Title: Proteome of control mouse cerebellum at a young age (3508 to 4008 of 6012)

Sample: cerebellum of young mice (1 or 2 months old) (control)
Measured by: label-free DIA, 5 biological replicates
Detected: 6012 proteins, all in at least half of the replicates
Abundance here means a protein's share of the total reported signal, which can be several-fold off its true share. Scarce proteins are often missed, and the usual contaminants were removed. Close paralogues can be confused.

Gene name	Amount (ppm)	Seen in
Tmem43	22	5/5
Gne	22	5/5
Rbm22	22	5/5
Rai1	22	5/5
Macrod2	22	5/5
Pcna	22	5/5
Tnpo3	22	5/5
Dennd5a	22	5/5
Leo1	22	5/5
Mrpl55	22	5/5
Sorbs2	22	5/5
Nucks1	22	5/5
Mertk	22	5/5
Ptcd3	22	5/5
Rpa3	22	5/5
Ddx50	22	5/5
Dpy19l1	22	5/5
Ctc1	22	5/5
Rpa1	22	5/5
Prrt1	22	5/5
Spag1	22	5/5
Derpc	22	5/5
Mettl13	22	5/5
Snx15	22	5/5
Pax6	22	5/5
Vps41	22	5/5
Fbxo6	22	5/5
Pfdn5	22	5/5
Adar	22	5/5
Smarcal1	22	5/5
Znf280c	22	5/5
Atp8a2	22	5/5
Wdr70	22	5/5
Naa35	22	5/5
Stard7	22	5/5
Jak1	22	5/5
Nudt19	22	5/5
Abhd4	22	5/5
Prkca	22	5/5
Aqr	22	5/5
Rpa2	22	5/5
Ip6k1	22	5/5
Ccdc9	22	5/5
Rabggtb	22	5/5
Dnajc19	22	5/5
Pdlim1	22	5/5
Scn2b	22	5/5
Atg2b	22	5/5
Txn2	22	5/5
Tspyl4	22	5/5
Pds5a	22	5/5
Jph3	22	5/5
Ppp2r2d	22	5/5
Cdc42ep1	22	5/5
Tanc2	22	5/5
Stim2	22	5/5
Cyld	22	5/5
Rgs20	22	5/5
Cnnm2	22	5/5
Abca7	22	5/5
Acan	22	5/5
Tkfc	22	5/5
Rab9b	22	5/5
Scfd2	22	5/5
Eif4e2	22	5/5
Taco1	22	5/5
Trappc2	22	5/5
D3Ertd751e	22	5/5
Capza1	22	5/5
Csnk1g3	21	5/5
Grm3	21	5/5
Btf3	21	5/5
Ints3	21	5/5
Serpinc1	21	5/5
Emc4	21	5/5
Stom	21	5/5
Nt5c1a	21	5/5
Gjb6	21	5/5
Pfkfb2	21	5/5
Plekho2	21	5/5
Snap23	21	5/5
Plbd2	21	5/5
Rab8b	21	5/5
Mettl14	21	5/5
Dis3	21	5/5
Dus2	21	5/5
Gucy1a1	21	5/5
Gstm7	21	5/5
Nup133	21	5/5
U2surp	21	5/5
Neto2	21	5/5
Cluh	21	5/5
Skic8	21	5/5
Plg	21	5/5
Rit2	21	5/5
Scaf1	21	5/5
Camkk1	21	5/5
Rnf114	21	5/5
Wipf2	21	5/5
Commd7	21	5/5
Spg21	21	5/5
Usp19	21	5/5
Rbfox2	21	4/5
Dynlt1	21	4/5
Ubac2	21	4/5
Nup37	21	5/5
Cdc73	21	5/5
Ntrk3	21	5/5
Ccdc88a	21	5/5
Msi1	21	5/5
Fbxo41	21	5/5
Mrpl53	21	5/5
Sel1l	21	5/5
Pip5k1a	21	5/5
Glmn	21	5/5
Coil	21	5/5
Tfip11	21	5/5
Rcan1	21	5/5
A2m	21	5/5
Q9CYS6	21	5/5
Osgep	21	5/5
Rbm5	21	5/5
Naa10	21	5/5
Rgl3	21	5/5
Plppr4	21	5/5
Tbc1d13	21	5/5
Mctp1	21	5/5
Sqor	21	5/5
Thnsl2	21	5/5
Tbrg4	21	5/5
Gabrb3	21	5/5
Spire1	21	5/5
Trappc13	21	5/5
Gspt2	21	5/5
Ccsap	21	5/5
Eif2b2	21	5/5
Fetub	21	5/5
Dennd10	21	5/5
Sar1a	21	5/5
Tmem70	21	5/5
Fcsk	21	5/5
Mfap1a/Mfap1b	21	5/5
Ncoa1	21	4/5
Aup1	21	5/5
Pcyt1a	21	5/5
Bag1	21	5/5
Spon1	21	5/5
Mrpl47	21	5/5
Stag1	21	5/5
Zdhhc5	21	5/5
Iqsec3	21	5/5
Eef1akmt1	21	5/5
Kcnma1	21	5/5
Trappc10	21	5/5
Apoh	21	5/5
Dyrk1a	21	5/5
Col1a2	21	5/5
Ero1a	21	5/5
Fibp	21	5/5
Pus1	21	5/5
Terf2ip	21	5/5
Ppp1r14c	20	5/5
Exoc4	20	5/5
Cpped1	20	5/5
Chmp6	20	5/5
Lamp1	20	5/5
Fkbp15	20	5/5
Kcna6	20	5/5
Washc4	20	5/5
Smad4	20	5/5
Sec63	20	5/5
C2cd5	20	5/5
Tmem9b	20	5/5
Sh3bgrl3	20	5/5
Gjb1	20	5/5
Podxl2	20	5/5
Fgfr3	20	4/5
Fbll1	20	5/5
Insr	20	5/5
Atrn	20	5/5
Thsd7a	20	5/5
Cc2d1a	20	5/5
Ankrd13a	20	5/5
Slc22a4	20	5/5
Ebna1bp2	20	5/5
Mpc1	20	5/5
Ptcd2	20	5/5
Cpt1c	20	5/5
Gosr1	20	5/5
Sdcbp	20	5/5
Map3k5	20	5/5
Adh1	20	5/5
Slc30a1	20	5/5
Alg14	20	5/5
Ehbp1	20	5/5
Mark3	20	5/5
Desi1	20	5/5
Ppip5k1	20	5/5
Itga6	20	5/5
Maz	20	5/5
F8a1	20	5/5
Taf6	20	5/5
Ndufaf7	20	5/5
Fam117b	20	5/5
C2cd2l	20	5/5
Hdac5	20	5/5
Trrap	20	5/5
Clic6	20	5/5
Ksr2	20	5/5
Znf326	20	5/5
Kif5a	20	5/5
Isoc1	20	5/5
Q3UE31	20	5/5
Clcn6	20	5/5
Cwf19l1	20	5/5
Ggact	20	5/5
Thrsp	20	5/5
Srsf6	20	5/5
Cyth1	20	5/5
Cdc26	20	5/5
Dglucy	20	5/5
Sf3a2	20	5/5
Pla2g7	20	5/5
Arhgef1	20	5/5
Hcn1	20	5/5
Sh3pxd2b	20	5/5
Clpb	20	5/5
Smcr8	20	5/5
Slc9a7	20	5/5
Mrps10	20	5/5
Araf	20	5/5
Chmp7	20	5/5
Tgfbrap1	20	5/5
Rela	20	5/5
Ubr5	20	5/5
Tbl1x	20	5/5
Rnf181	20	5/5
Gns	20	5/5
Cyb5d2	20	5/5
Saal1	20	5/5
Ubr3	20	5/5
Khdc4	20	5/5
Lars2	20	5/5
Exosc5	20	5/5
Timm8b	20	5/5
Fga	19	5/5
Rhpn2	19	5/5
Brd8	19	4/5
Znf219	19	5/5
Odr4	19	5/5
Shd	19	5/5
Cfap418	19	5/5
Itgb2	19	5/5
Tbl1xr1	19	5/5
Lig3	19	5/5
Sh3kbp1	19	5/5
Ganc	19	5/5
Tsc2	19	5/5
Wipi1	19	5/5
Ptpn4	19	5/5
Nt5e	19	5/5
Tbpl1	19	5/5
Sgtb	19	5/5
Rpl13a	19	5/5
Cdh7	19	5/5
Maip1	19	5/5
Pdap1	19	5/5
Cd34	19	4/5
Enpp1	19	5/5
Rnf123	19	5/5
Cda	19	5/5
Asap2	19	5/5
Luzp2	19	5/5
Syndig1	19	5/5
Srek1	19	5/5
Selenoi	19	5/5
Clec2l	19	5/5
Tbc1d7	19	5/5
Kifap3	19	5/5
Col1a1	19	5/5
Commd1	19	5/5
Csf1r	19	5/5
Bmpr2	19	5/5
Hspa13	19	5/5
Entpd2	19	5/5
Ccdc25	19	5/5
Phactr1	19	5/5
Rps23	19	5/5
Plcd4	19	5/5
Itpr3	19	5/5
Nr3c1	19	5/5
Clcn7	19	5/5
Gatad2b	19	5/5
Clptm1l	19	5/5
Mycbp	19	5/5
Camsap2	19	5/5
Ccdc91	19	5/5
Tmcc1	19	5/5
Cpne6	19	5/5
Rbm42	19	5/5
Pla2g6	19	5/5
Ckm	19	4/5
Nxn	19	5/5
Flad1	19	5/5
Mrpl18	19	5/5
Col4a2	19	5/5
Mlst8	19	5/5
Vrk1	19	5/5
Sipa1l3	19	5/5
Dnaja4	19	5/5
Anapc1	19	5/5
Rufy1	19	5/5
Ints2	19	5/5
Apoa4	19	5/5
Angel2	19	5/5
Asphd2	19	5/5
Ptrh2	19	5/5
Cutc	19	5/5
Ccnt1	19	5/5
Lbr	19	5/5
Abca1	19	5/5
Rwdd1	19	5/5
Ccz1	19	5/5
Selenot	19	5/5
Gng11	19	5/5
Capn9	19	5/5
Mtcl1	19	5/5
Mbd3	19	5/5
Prps2	19	5/5
Daam2	19	5/5
Grn	19	5/5
Alg11	18	5/5
Setd1a	18	5/5
Acp6	18	5/5
Grin2a	18	5/5
Mtm1	18	5/5
Ctdp1	18	5/5
Ints9	18	5/5
Srgap1	18	5/5
Ccdc90b	18	5/5
Glipr2	18	5/5
Smg5	18	5/5
Cend1	18	5/5
Mios	18	5/5
Copz1	18	5/5
Mrpl14	18	5/5
Arih1	18	5/5
Pde9a	18	5/5
Adgrb3	18	5/5
Slc4a7	18	5/5
Tbc1d23	18	4/5
Polr1c	18	5/5
Larp7	18	5/5
Mepce	18	5/5
Spta1	18	5/5
Pelo	18	5/5
B3gat3	18	5/5
Lima1	18	5/5
Inpp5e	18	5/5
Cnot2	18	5/5
Olfm3	18	5/5
Usp30	18	5/5
Kdsr	18	5/5
Flii	18	5/5
Dusp23	18	5/5
Mia3	18	5/5
Mvd	18	5/5
Mrps31	18	5/5
Apbb1	18	5/5
Usp10	18	5/5
Ptprg	18	5/5
Pan2	18	5/5
Mrpl3	18	5/5
Isca1	18	5/5
Dcaf11	18	5/5
Afap1	18	5/5
Foxk1	18	5/5
Xab2	18	5/5
Cdk5rap3	18	5/5
Srpra	18	5/5
Eif2b5	18	5/5
Zc3h14	18	5/5
Slc39a10	18	5/5
Elof1	18	5/5
Itm2b	18	5/5
Eepd1	18	5/5
Esrrg	18	5/5
Tacc1	18	5/5
Stxbp6	18	5/5
Mcm3ap	18	5/5
Hopx	18	5/5
Cspg4	18	5/5
Gosr2	18	5/5
Uevld	18	5/5
Uprt	18	5/5
Nlgn4l	18	5/5
Tmem62	18	5/5
Pld3	18	5/5
Atxn1	18	5/5
Bacc1	18	5/5
Rabepk	18	5/5
Rrm1	18	5/5
Mrpl28	18	5/5
Pes1	18	5/5
Larp6	18	5/5
Mrto4	18	5/5
Fam107b	18	5/5
Wdfy1	18	5/5
Ndufv3	18	5/5
Akap8l	18	5/5
Strip2	18	5/5
Prelp	18	5/5
Bltp1	18	5/5
Trp53i11	18	5/5
Stx8	18	5/5
Gfus	18	5/5
Uvrag	18	5/5
Bpnt2	17	5/5
Cd70	17	3/5
Trmt10c	17	5/5
Pde2a	17	5/5
Klc4	17	5/5
Nkiras2	17	5/5
Mtmr7	17	5/5
Ogfrl1	17	5/5
Shisa8	17	5/5
Smchd1	17	5/5
Tp53bp2	17	5/5
Cebpzos	17	5/5
Triap1	17	5/5
Wdr45b	17	5/5
Cbx4	17	5/5
Dctn6	17	5/5
Lrch3	17	5/5
Klhl22	17	5/5
Tcof1	17	5/5
Ints10	17	5/5
Ccdc177	17	5/5
Tmem87a	17	5/5
Ptn	17	5/5
Sra1	17	5/5
Cracd	17	5/5
Tmlhe	17	5/5
Papss1	17	5/5
Crtac1	17	5/5
Bcr	17	5/5
Rasgrf1	17	5/5
Gan	17	5/5
Cpsf2	17	5/5
Pald1	17	5/5
Ints6	17	5/5
Tsc1	17	5/5
Sash1	17	5/5
Txnl4a	17	5/5
Flnc	17	4/5
Arpp19	17	5/5
Sod3	17	5/5
Trafd1	17	5/5
Etnk1	17	5/5
Mul1	17	5/5
Fyttd1	17	5/5
Tubgcp2	17	5/5
Xdh	17	5/5
Custos	17	5/5
Ergic3	17	5/5
Traf3	17	5/5
Abca2	17	5/5
Nemf	17	5/5
Golga5	17	5/5
Wdr6	17	5/5
Gdpd5	17	5/5
Carm1	17	5/5
Thoc5	17	5/5
Ric1	17	5/5
Fam120b	17	5/5
Yeats4	17	5/5
Upf2	17	5/5
Eif2a	17	5/5
Megf10	17	5/5
Gfm2	17	5/5
Dgkh	17	5/5
Cit	17	5/5
Akr1b7	17	5/5
Kcnab1	17	5/5
Ttl	17	5/5
Arl1	17	5/5
Rab33b	17	5/5
Plekha6	17	5/5
Mrps16	17	5/5
Nfia	17	5/5
Fbxo30	17	5/5
Smpd3	17	5/5
Gskip	17	5/5
Erap1	17	5/5
Ap4s1	17	5/5
Znf385a	17	5/5
Ube2h	17	5/5
Zbtb20	17	5/5
Ubqln2	17	5/5
Ago3	17	5/5
Cnot10	17	5/5